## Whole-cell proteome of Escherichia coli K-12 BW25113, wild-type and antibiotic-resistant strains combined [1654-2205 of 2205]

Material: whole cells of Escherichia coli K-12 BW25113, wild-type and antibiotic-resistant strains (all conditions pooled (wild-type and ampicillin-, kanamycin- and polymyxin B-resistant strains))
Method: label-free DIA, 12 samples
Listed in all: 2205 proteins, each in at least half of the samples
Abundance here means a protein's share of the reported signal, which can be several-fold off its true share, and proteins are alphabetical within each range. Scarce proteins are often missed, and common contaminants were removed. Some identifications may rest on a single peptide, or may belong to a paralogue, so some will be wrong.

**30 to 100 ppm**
Gene	Description
aegA	Putative oxidoreductase AegA
ampG	Anhydromuropeptide permease
argH	Argininosuccinate lyase
astD	N-succinylglutamate 5-semialdehyde dehydrogenase
baeR	Transcriptional regulatory protein BaeR
btuR	Corrinoid adenosyltransferase
ccp	Cytochrome c peroxidase Ccp
cheB	Protein-glutamate methylesterase/protein-glutamine glutaminase
cysI	Sulfite reductase [NADPH] hemoprotein beta-component
dmsD	Tat proofreading chaperone DmsD
fldB	Flavodoxin 2
fliD	Flagellar hook-associated protein 2
fsaA	Fructose-6-phosphate aldolase 1
helD	DNA helicase IV
intA	Prophage integrase IntA
kch	Voltage-gated potassium channel Kch
lapA	Lipopolysaccharide assembly protein A
mepA	Penicillin-insensitive murein endopeptidase
mltG	Endolytic murein transglycosylase
mmuM	Homocysteine S-methyltransferase
nrfA	Cytochrome c-552
pqiC	Intermembrane transport lipoprotein PqiC
ptsP	Phosphoenolpyruvate-dependent phosphotransferase system
rcnR	Transcriptional repressor RcnR
rimI	[Ribosomal protein bS18]-alanine N-acetyltransferase
rsmE	Ribosomal RNA small subunit methyltransferase E
ruvA	Holliday junction branch migration complex subunit RuvA
sbcD	Nuclease SbcCD subunit D
tesA	Thioesterase 1/protease 1/lysophospholipase L1
uacR	Putative uric acid sigma-54-dependent transcriptional regulator UacR
waaQ	Lipopolysaccharide heptosyltransferase 3
waaU	Putative lipopolysaccharide heptosyltransferase 4
yccS	Inner membrane protein YccS
yccX	Acylphosphatase
ycfH	Uncharacterized metal-dependent hydrolase YcfH
ychJ	UPF0225 protein YchJ
yeiH	UPF0324 inner membrane protein YeiH
yfiH	Purine nucleoside phosphorylase YfiH
yfjD	UPF0053 inner membrane protein YfjD
yigI	Medium/long-chain acyl-CoA thioesterase YigI
yigZ	IMPACT family member YigZ
yiiQ	Uncharacterized protein YiiQ
yjiL	Uncharacterized protein YjiL
ymgD	Uncharacterized protein YmgD
yniB	Uncharacterized protein YniB
yqfB	N(4)-acetylcytidine amidohydrolase

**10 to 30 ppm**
Gene	Protein
aceK	Isocitrate dehydrogenase kinase/phosphatase
adhP	Alcohol dehydrogenase, propanol-preferring
aer	Aerotaxis receptor
allB	Allantoinase
amiC	N-acetylmuramoyl-L-alanine amidase AmiC
amiD	N-acetylmuramoyl-L-alanine amidase AmiD
ampH	D-alanyl-D-alanine-carboxypeptidase/endopeptidase AmpH
amyA	Cytoplasmic alpha-amylase
argD	Acetylornithine/succinyldiaminopimelate aminotransferase
argI	Ornithine carbamoyltransferase subunit I
arnD	Probable 4-deoxy-4-formamido-L-arabinose-phosphoundecaprenol deformylase ArnD
arnT	Undecaprenyl phosphate-alpha-4-amino-4-deoxy-L-arabinose arabinosyl transferase
aroE	Shikimate dehydrogenase (NADP(+))
artJ	ABC transporter arginine-binding protein 1
ascG	HTH-type transcriptional regulator AscG
asnC	Regulatory protein AsnC
atoC	Regulatory protein AtoC
azoR	FMN-dependent NADH:quinone oxidoreductase
bisC	Biotin sulfoxide reductase
btsS	Sensor histidine kinase BtsS
btuF	Vitamin B12-binding protein
cadC	Transcriptional activator CadC
cca	Multifunctional CCA protein
ccmH	Cytochrome c-type biogenesis protein CcmH
cdh	CDP-diacylglycerol pyrophosphatase
cecR	HTH-type transcriptional dual regulator CecR
chaA	Sodium-potassium/proton antiporter ChaA
cirA	Colicin I receptor
clpS	ATP-dependent Clp protease adapter protein ClpS
clsA	Cardiolipin synthase A
coaA	Pantothenate kinase
comR	HTH-type transcriptional repressor ComR
cpxP	Periplasmic protein CpxP
cutC	PF03932 family protein CutC
cvrA	K(+)/H(+) antiporter NhaP2
cynR	HTH-type transcriptional regulator CynR
cysD	Sulfate adenylyltransferase subunit 2
cysJ	Sulfite reductase [NADPH] flavoprotein alpha-component
cysN	Sulfate adenylyltransferase subunit 1
dacB	D-alanyl-D-alanine carboxypeptidase DacB
dam	DNA adenine methylase
dapF	Diaminopimelate epimerase
dcuR	Transcriptional regulatory protein DcuR
dcuS	Sensor histidine kinase DcuS
deoR	Deoxyribose operon repressor
dgcJ	Probable diguanylate cyclase DgcJ
dgcP	Diguanylate cyclase DgcP
digH	Glycosyl hydrolase DigH
dinG	ATP-dependent DNA helicase DinG
dkgB	Methylglyoxal reductase DkgB
dmlR	HTH-type transcriptional regulator DmlR
dnaE	DNA polymerase III subunit alpha
dnaG	DNA primase
ebgR	HTH-type transcriptional regulator EbgR
entA	2,3-dihydro-2,3-dihydroxybenzoate dehydrogenase
eptB	Kdo(2)-lipid A phosphoethanolamine 7''-transferase
exoD	Putative uncharacterized protein ExoD
exuR	Exu regulon transcriptional regulator
fadA	3-ketoacyl-CoA thiolase FadA
fadI	3-ketoacyl-CoA thiolase FadI
fadJ	Fatty acid oxidation complex subunit alpha
fdhD	Sulfur carrier protein FdhD
fdhF	Formate dehydrogenase H
fecA	Fe(3+) dicitrate transport protein FecA
feoB	Fe(2+) transporter FeoB
fepA	Ferrienterobactin receptor
fieF	Cation-efflux pump FieF
fiu	Catecholate siderophore receptor Fiu
flgB	Flagellar basal body rod protein FlgB
flgG	Flagellar basal-body rod protein FlgG
flgN	Flagella synthesis protein FlgN
fliI	Flagellum-specific ATP synthase
fliS	Flagellar secretion chaperone FliS
flk	Flagellar regulator flk
frlB	Fructoselysine 6-phosphate deglycase
frlR	Probable fructoselysine utilization operon transcriptional repressor
ftsL	Cell division protein FtsL
ftsQ	Cell division protein FtsQ
ftsW	Probable peptidoglycan glycosyltransferase FtsW
fucA	L-fuculose phosphate aldolase
fumD	Fumarase D
garK	Glycerate 2-kinase
glgX	Glycogen debranching enzyme
glnD	Bifunctional uridylyltransferase/uridylyl-removing enzyme
glnE	Bifunctional glutamine synthetase adenylyltransferase/adenylyl-removing enzyme
glnL	Sensory histidine kinase/phosphatase NtrB
gltK	Glutamate/aspartate import permease protein GltK
gluQ	Glutamyl-Q tRNA(Asp) synthetase
gsiA	Glutathione import ATP-binding protein GsiA
gudP	Probable galactarate/D-glucarate transporter GudP
hcp	Hydroxylamine reductase
hemA	Glutamyl-tRNA reductase
hipB	Antitoxin HipB
hisA	1-(5-phosphoribosyl)-5-[(5-phosphoribosylamino)methylideneamino] imidazole-4-carboxamide isomerase
hisD	Histidinol dehydrogenase
hisF	Imidazole glycerol phosphate synthase subunit HisF
holA	DNA polymerase III subunit delta
holE	DNA polymerase III subunit theta
hrpB	ATP-dependent RNA helicase HrpB
htrL	Protein HtrL
hycI	Hydrogenase 3 maturation protease
iclR	Transcriptional repressor IclR
idi	Isopentenyl-diphosphate Delta-isomerase
idnD	L-idonate 5-dehydrogenase (NAD(P)(+))
ilvA	L-threonine dehydratase biosynthetic IlvA
insC2/insC4/insC6/…	Transposase InsC for insertion element IS2D
insL2/insL1/insL3	Putative transposase InsL for insertion sequence element IS186B
intS	Prophage integrase IntS
iscR	HTH-type transcriptional regulator IscR
ispD	2-C-methyl-D-erythritol 4-phosphate cytidylyltransferase
kduI	4-deoxy-L-threo-5-hexosulose-uronate ketol-isomerase
lacI	Lactose operon repressor
ldcA	Murein tetrapeptide carboxypeptidase
ldcC	Constitutive lysine decarboxylase
leuB	3-isopropylmalate dehydrogenase
leuC	3-isopropylmalate dehydratase large subunit
lhgD	L-2-hydroxyglutarate dehydrogenase
livJ	Leu/Ile/Val-binding protein
lldP	L-lactate permease
lsrB	Autoinducer 2-binding protein LsrB
lsrR	Transcriptional regulator LsrR
macA	Macrolide export protein MacA
malZ	Maltodextrin glucosidase
marA	Multiple antibiotic resistance protein MarA
mdlA	Multidrug resistance-like ATP-binding protein MdlA
mdoB	Phosphoglycerol transferase I
mdtA	Multidrug resistance protein MdtA
mdtE	Multidrug resistance protein MdtE
melA	Alpha-galactosidase
menE	2-succinylbenzoate--CoA ligase
menF	Isochorismate synthase MenF
menI	1,4-dihydroxy-2-naphthoyl-CoA hydrolase
mhpE	4-hydroxy-2-oxovalerate aldolase
mlc	DNA-binding transcriptional repressor Mlc
mliC	Membrane-bound lysozyme inhibitor of C-type lysozyme
mnmC	tRNA 5-methylaminomethyl-2-thiouridine biosynthesis bifunctional protein MnmC
moaD	Molybdopterin synthase sulfur carrier subunit
mobA	Molybdenum cofactor guanylyltransferase
motB	Motility protein B
mraZ	Transcriptional regulator MraZ
mrdA	Peptidoglycan D,D-transpeptidase MrdA
mscK	Mechanosensitive channel MscK
mscM	Miniconductance mechanosensitive channel MscM
mtgA	Biosynthetic peptidoglycan transglycosylase
murJ	Lipid II flippase MurJ
mutL	DNA mismatch repair protein MutL
nadK	NAD kinase
nanM	N-acetylneuraminate epimerase
nanY	2,7-anhydro-N-acetylneuraminate hydratase
narJ	Nitrate reductase molybdenum cofactor assembly chaperone NarJ
narP	Nitrate/nitrite response regulator protein NarP
narX	Nitrate/nitrite sensor protein NarX
nirC	Nitrite transporter NirC
nlpA	Lipoprotein 28
nlpI	Lipoprotein NlpI
nmpC	Putative outer membrane porin protein NmpC
nnr	Bifunctional NAD(P)H-hydrate repair enzyme Nnr
nrdG	Anaerobic ribonucleoside-triphosphate reductase-activating protein
nudF	ADP-ribose pyrophosphatase
nudJ	Phosphatase NudJ
nudK	GDP-mannose pyrophosphatase
osmB	Osmotically-inducible lipoprotein B
otsB	Trehalose-6-phosphate phosphatase
paaX	Transcriptional repressor PaaX
pabC	Aminodeoxychorismate lyase
paeA	Polyamine export protein
patA	Putrescine aminotransferase
patZ	Peptidyl-lysine N-acetyltransferase PatZ
pdeK	Probable cyclic di-GMP phosphodiesterase PdeK
pheP	Phenylalanine-specific permease
pliG	Inhibitor of g-type lysozyme
pmrD	Signal transduction protein PmrD
priB	Replication restart protein PriB
prpB	2-methylisocitrate lyase
pspF	Psp operon transcriptional activator
pstA	Phosphate transport system permease protein PstA
ptrA	Protease 3
ptrB	Protease 2
purD	Phosphoribosylamine--glycine ligase
purE	N5-carboxyaminoimidazole ribonucleotide mutase
purK	N5-carboxyaminoimidazole ribonucleotide synthase
pxpA	5-oxoprolinase subunit A
pxpC	5-oxoprolinase subunit C
pyrE	Orotate phosphoribosyltransferase
racR	DNA-binding transcriptional repressor RacR
ratB	UPF0125 protein RatB
rbn	Ribonuclease BN
rclA	Probable pyridine nucleotide-disulfide oxidoreductase RclA
rdsA	Ribosomal RNA dihydrouridine synthase
recC	RecBCD enzyme subunit RecC
recD	RecBCD enzyme subunit RecD
recF	DNA replication and repair protein RecF
ribF	Bifunctional riboflavin kinase/FMN adenylyltransferase
rlhA	23S rRNA 5-hydroxycytidine C2501 synthase
rlmA	23S rRNA (guanine(745)-N(1))-methyltransferase
rlmD	23S rRNA (uracil(1939)-C(5))-methyltransferase RlmD
rlmG	Ribosomal RNA large subunit methyltransferase G
rmuC	DNA recombination protein RmuC
rnhB	Ribonuclease HII
rnk	Regulator of nucleoside diphosphate kinase
rof	Protein rof
rpiR	HTH-type transcriptional regulator RpiR
rppH	RNA pyrophosphohydrolase
rsmD	Ribosomal RNA small subunit methyltransferase D
rsmF	Ribosomal RNA small subunit methyltransferase F
rssA	NTE family protein RssA
rstB	Sensor protein RstB
rsxB	Ion-translocating oxidoreductase complex subunit B
sapA	Probable ABC transporter periplasmic-binding protein SapA
sapD	Putrescine export system ATP-binding protein SapD
sbcC	Nuclease SbcCD subunit C
selU	tRNA 2-selenouridine synthase
sgrR	HTH-type transcriptional regulator SgrR
slyX	Protein SlyX
sodC	Superoxide dismutase [Cu-Zn]
speC	Constitutive ornithine decarboxylase
sstT	Serine/threonine transporter SstT
sufS	Cysteine desulfurase
surE	5'/3'-nucleotidase SurE
tag	DNA-3-methyladenine glycosylase 1
tam	Trans-aconitate 2-methyltransferase
tamB	Translocation and assembly module subunit TamB
thrP	Threonine/serine transporter ThrP
tilS	tRNA(Ile)-lysidine synthase
topB	DNA topoisomerase 3
treR	HTH-type transcriptional regulator TreR
trmH	tRNA (guanosine(18)-2'-O)-methyltransferase
trpC	Tryptophan biosynthesis protein TrpCF
trpE	Anthranilate synthase component 1
trxC	Thioredoxin 2
tus	DNA replication terminus site-binding protein
ubiA	4-hydroxybenzoate octaprenyltransferase
ubiB	Probable protein kinase UbiB
uidA	Beta-glucuronidase
uxaA	Altronate dehydratase
waaJ	Lipopolysaccharide 1,2-glucosyltransferase
waaO	Lipopolysaccharide glucosyltransferase WaaO
waaS	Lipopolysaccharide core biosynthesis protein WaaS
waaZ	Probable 3-deoxy-manno-octulosonic acid transferase
wbbH	Putative O-antigen polymerase
xerC	Tyrosine recombinase XerC
xseA	Exodeoxyribonuclease 7 large subunit
xylF	D-xylose-binding periplasmic protein
ybcH	Uncharacterized protein YbcH
ybdK	Putative glutamate--cysteine ligase 2
ybfE	Uncharacterized protein YbfE
ybgS	Uncharacterized protein YbgS
ybiW	Probable dehydratase YbiW
ybjD	Uncharacterized protein YbjD
ybjL	Putative transport protein YbjL
ybjS	Uncharacterized protein YbjS
ybjT	Putative NAD(P)-binding protein YbjT
yceI	Protein YceI
ycgM	Oxaloacetate tautomerase YcgM
yciE	Protein YciE
ycjF	UPF0283 membrane protein YcjF
ycjG	L-Ala-D/L-Glu epimerase
ycjQ	D-guloside 3-dehydrogenase
ydcA	Uncharacterized protein YdcA
ydcJ	2-oxoadipate dioxygenase/decarboxylase
ydeJ	Protein YdeJ
ydgJ	Uncharacterized oxidoreductase YdgJ
ydhY	Uncharacterized ferredoxin-like protein YdhY
ydiJ	D-2-hydroxyglutarate dehydrogenase
yeaH	UPF0229 protein YeaH
yecE	UPF0759 protein YecE
yecN	Inner membrane protein YecN
yedJ	Uncharacterized protein YedJ
yedP	Mannosyl-3-phosphoglycerate phosphatase
yegD	Uncharacterized chaperone protein YegD
yegR	Uncharacterized protein YegR
yehD	Uncharacterized fimbrial-like protein YehD
yejM	Inner membrane protein YejM
yfcF	Glutathione S-transferase YfcF
yfcG	Disulfide-bond oxidoreductase YfcG
yfeC	Uncharacterized protein YfeC
yfeD	Uncharacterized protein YfeD
yfeW	Putative D-alanyl-D-alanine carboxypeptidase
yfhG	Uncharacterized protein YfhG
yfhH	Uncharacterized HTH-type transcriptional regulator YfhH
yfhM	Alpha-2-macroglobulin
yfiB	Putative lipoprotein YfiB
ygdG	Flap endonuclease Xni
ygdQ	UPF0053 inner membrane protein YgdQ
ygeY	Uncharacterized protein YgeY
ygfF	Uncharacterized oxidoreductase YgfF
ygfK	Putative oxidoreductase YgfK
ygfX	Inner membrane protein YgfX
yggU	UPF0235 protein YggU
ygiQ	UPF0313 protein YgiQ
ygiW	Protein YgiW
yhaJ	Probable HTH-type transcriptional regulator YhaJ
yhaM	UPF0597 protein YhaM
yhaV	Ribonuclease toxin YhaV
yhbO	Protein/nucleic acid deglycase 2
yheV	Uncharacterized protein YheV
yhfK	Uncharacterized protein YhfK
yhhA	Uncharacterized protein YhhA
yhhL	Uncharacterized protein YhhL
yhhM	Uncharacterized protein YhhM
yhjD	Inner membrane protein YhjD
yhjG	AsmA family protein YhjG
yhjX	Uncharacterized MFS-type transporter YhjX
yibA	Protein YibA
yibD	Uncharacterized glycosyltransferase YibD
yibQ	Uncharacterized protein YibQ
yihU	3-sulfolactaldehyde reductase
yjbB	Putative inorganic phosphate export protein YjbB
yjbR	Uncharacterized protein YjbR
yjcH	Inner membrane protein YjcH
yjgR	Uncharacterized protein YjgR
yjjG	Pyrimidine 5'-nucleotidase YjjG
yjjJ	Toxin YjjJ
yjjV	Uncharacterized metal-dependent hydrolase YjjV
ylaC	Inner membrane protein YlaC
ymdF/yciG	Uncharacterized protein YmdF
yneG	Uncharacterized protein YneG
ynfC	UPF0257 lipoprotein YnfC
ypdB	Transcriptional regulatory protein YpdB
ypeA	Acetyltransferase YpeA
yqeG	Inner membrane transport protein YqeG
yqjC	Protein YqjC
yrdD	Uncharacterized protein YrdD
yrfG	GMP/IMP nucleotidase YrfG
zapE	Cell division protein ZapE
zntB	Zinc transport protein ZntB
zntR	HTH-type transcriptional regulator ZntR
znuC	Zinc import ATP-binding protein ZnuC
zur	Zinc uptake regulation protein

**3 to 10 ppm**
Symbol	Description
acrD	Probable aminoglycoside efflux pump
aidB	Putative acyl-CoA dehydrogenase AidB
amiB	N-acetylmuramoyl-L-alanine amidase AmiB
apaH	Bis(5'-nucleosyl)-tetraphosphatase [symmetrical]
artM	Arginine ABC transporter permease protein ArtM
barA	Signal transduction histidine-protein kinase BarA
bioD1	ATP-dependent dethiobiotin synthetase BioD 1
cdaR	Carbohydrate diacid regulator
coaE	Dephospho-CoA kinase
cobT	Nicotinate-nucleotide--dimethylbenzimidazole phosphoribosyltransferase
csrD	RNase E specificity factor CsrD
cueO	Multicopper oxidase CueO
cusR	Transcriptional regulatory protein CusR
cyaA	Adenylate cyclase
dgt	Deoxyguanosinetriphosphate triphosphohydrolase
dnaQ	DNA polymerase III subunit epsilon
efeO	Iron uptake system component EfeO
fdnI	Formate dehydrogenase, nitrate-inducible, cytochrome b556(Fdn) subunit
feoC	Probable [Fe-S]-dependent transcriptional repressor FeoC
fepB	Ferric enterobactin-binding periplasmic protein FepB
fhlA	Formate hydrogenlyase transcriptional activator FhlA
fimA	Type-1 fimbrial protein, A chain
fliT	Flagellar protein FliT
fucK	L-fuculokinase
galS	HTH-type transcriptional regulator GalS
garP	Probable galactarate/D-glucarate transporter GarP
gatR	Putative galactitol utilization operon repressor
ggt	Glutathione hydrolase proenzyme
ghxP	Guanine/hypoxanthine permease GhxP
glcD	Glycolate oxidase subunit GlcD
glcF	Glycolate oxidase iron-sulfur subunit
hprR	Transcriptional regulatory protein HprR
ilvI	Acetolactate synthase isozyme 3 large subunit
ilvY	HTH-type transcriptional regulator IlvY
kefC	Glutathione-regulated potassium-efflux system protein KefC
lit	Cell death peptidase
lysA	Diaminopimelate decarboxylase
macB	Macrolide export ATP-binding/permease protein MacB
mdlB	Multidrug resistance-like ATP-binding protein MdlB
mdtF	Multidrug resistance protein MdtF
metB	Cystathionine gamma-synthase
mhpD	2-keto-4-pentenoate hydratase
mnaT	L-amino acid N-acyltransferase MnaT
mngR	Mannosyl-D-glycerate transport/metabolism system repressor MngR
mpaA	Murein peptide amidase A
mqsA	Antitoxin MqsA
mutY	Adenine DNA glycosylase
narZ	Respiratory nitrate reductase 2 alpha chain
nei	Endonuclease 8
nfrA	Bacteriophage adsorption protein A
nth	Endonuclease III
panZ	PanD regulatory factor
pbpG	D-alanyl-D-alanine endopeptidase
pdeA	Probable cyclic di-GMP phosphodiesterase PdeA
pdeL	Cyclic di-GMP phosphodiesterase PdeL
pdeN	Probable cyclic di-GMP phosphodiesterase PdeN
pgpB	Phosphatidylglycerophosphatase B
phoQ	Sensor protein PhoQ
phoR	Phosphate regulon sensor protein PhoR
priA	Replication restart protein PriA
priC	Replication restart protein PriC
prpC	2-methylcitrate synthase
ptsA	Multiphosphoryl transfer protein 2
purT	Formate-dependent phosphoribosylglycinamide formyltransferase
rcsC	Sensor histidine kinase RcsC
recG	ATP-dependent DNA helicase RecG
rsmJ	Ribosomal RNA small subunit methyltransferase J
rsxD	Ion-translocating oxidoreductase complex subunit D
rsxG	Ion-translocating oxidoreductase complex subunit G
sanA	Protein SanA
sapB	Putrescine export system permease protein SapB
sbmC	DNA gyrase inhibitor
selO	Protein nucleotidyltransferase SelO
ssnA	Putative aminohydrolase SsnA
sufB	Iron-sulfur cluster assembly protein SufB
sutR	HTH-type transcriptional regulator SutR
syd	Protein Syd
tatC	Sec-independent protein translocase protein TatC
tatD	3'-5' ssDNA/RNA exonuclease TatD
trhO	tRNA uridine(34) hydroxylase
tsaE	tRNA threonylcarbamoyladenosine biosynthesis protein TsaE
ttdR	HTH-type transcriptional activator TtdR
ubiV	Ubiquinone biosynthesis protein UbiV
uspC	Universal stress protein C
xdhB	Putative xanthine dehydrogenase FAD-binding subunit XdhB
xylA	Xylose isomerase
xynR	HTH-type transcriptional regulator XynR
yacC	Uncharacterized protein YacC
yacG	DNA gyrase inhibitor YacG
yagH	Putative beta-xylosidase
yahG	Uncharacterized protein YahG
yahJ	Uncharacterized protein YahJ
ybcV	Uncharacterized protein YbcV
ybhF	Probable multidrug ABC transporter ATP-binding protein YbhF
ybiV	Sugar phosphatase YbiV
ycjN	Putative ABC transporter periplasmic-binding protein YcjN
yddE	Uncharacterized isomerase YddE
ydfO	Uncharacterized protein YdfO
ydhJ	Uncharacterized protein YdhJ
ydiY	Uncharacterized protein YdiY
ydjG	NADH-specific methylglyoxal reductase
ydjL	Uncharacterized zinc-type alcohol dehydrogenase-like protein YdjL
yebG	Uncharacterized protein YebG
yebV	Uncharacterized protein YebV
yecH	Uncharacterized protein YecH
yfeH	Putative symporter YfeH
yfiL	Uncharacterized protein YfiL
ygbI	Uncharacterized HTH-type transcriptional regulator YgbI
ygeW	Putative carbamoyltransferase YgeW
ygfA	5-formyltetrahydrofolate cyclo-ligase
yhbE	Uncharacterized inner membrane transporter YhbE
yhbP	UPF0306 protein YhbP
yhcC	Protein YhcC
yhdP	Intermembrane phospholipid transporter YhdP
yheU	UPF0270 protein YheU
yhjV	Inner membrane transport protein YhjV
yiaJ	DNA-binding transcriptional repressor YiaJ
yiaU	Uncharacterized HTH-type transcriptional regulator YiaU
yidR	Uncharacterized protein YidR
yihL	Uncharacterized HTH-type transcriptional regulator YihL
yihM	Uncharacterized protein YihM
yihS	Sulfoquinovose isomerase
yjcO	Sel1-repeat-containing protein YjcO
yjhH	Probable 2-dehydro-3-deoxy-D-pentonate aldolase YjhH
yphH	Uncharacterized protein YphH
yqeC	Uncharacterized protein YqeC
yqeF	Probable acetyl-CoA acetyltransferase

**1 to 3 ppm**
Gene	Protein name
alsK	D-allose kinase
apbE	FAD:protein FMN transferase
bcsG	Cellulose biosynthesis protein BcsG
bsmA	Lipoprotein BsmA
dgcZ	Diguanylate cyclase DgcZ
ecnB	Entericidin B
elyC	Envelope biogenesis factor ElyC
evgS	Sensor protein EvgS
fhuC	Iron(3+)-hydroxamate import ATP-binding protein FhuC
flxA	Protein FlxA
gcl	Glyoxylate carboligase
gcvA	Glycine cleavage system transcriptional activator
hyaA	Hydrogenase-1 small chain
ilvH	Acetolactate synthase isozyme 3 small subunit
mntP	Probable manganese efflux pump MntP
modF	ABC transporter ATP-binding protein ModF
msrP	Protein-methionine-sulfoxide reductase catalytic subunit MsrP
napG	Ferredoxin-type protein NapG
nikR	Nickel-responsive regulator
pldB	Lysophospholipase L2
puuD	Gamma-glutamyl-gamma-aminobutyrate hydrolase PuuD
rbbA	Ribosome-associated ATPase
rssB	Regulator of RpoS
soxS	Regulatory protein SoxS
wecD	dTDP-fucosamine acetyltransferase
ybbP	Uncharacterized ABC transporter permease YbbP
ybhR	Probable multidrug ABC transporter permease YbhR
ycdZ	Inner membrane protein YcdZ
ydbH	Probable phospholipid transport protein YdbH
ydhS	Uncharacterized protein YdhS
ydjI	Uncharacterized protein YdjI
yegU	Uncharacterized protein YegU
yjcZ	Uncharacterized protein YjcZ
yjjW	Putative glycyl-radical enzyme activating enzyme YjjW
yobA	Protein YobA
yqeB	Uncharacterized protein YqeB
yqiK	Flotillin family inner membrane protein YqiK

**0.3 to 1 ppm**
Gene name	Name
astE	Succinylglutamate desuccinylase
caiA	Crotonobetainyl-CoA reductase
cho	Excinuclease cho
endA	Endonuclease-1
kduD	2-dehydro-3-deoxy-D-gluconate 5-dehydrogenase
lomR	Putative protein LomR
polB	DNA polymerase II
ybbA	Uncharacterized ABC transporter ATP-binding protein YbbA
ybdR	Uncharacterized zinc-type alcohol dehydrogenase-like protein YbdR
yhaK	Pirin-like protein YhaK
yjdJ	Uncharacterized protein YjdJ
yjgL	Uncharacterized protein YjgL
yqiB	Uncharacterized protein YqiB